Chromodomain helicase DNA binding protein 3 (CHD3), Chlorocebus sabaeus

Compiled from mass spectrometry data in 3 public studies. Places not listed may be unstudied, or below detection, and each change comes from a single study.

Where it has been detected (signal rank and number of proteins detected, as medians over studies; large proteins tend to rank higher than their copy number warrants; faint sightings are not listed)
• Vero E6 cells — rank 1300 of 5100 (2 studies, 1200 to 1400)
• Vero E6 cells (Chlorocebus sabaeus with Severe acute respiratory syndrome coronavirus 2) — rank 1500 of 5200 (2 studies, 1500 to 1600)
• COS-7 cells — rank 4300 of 7900 (1 study)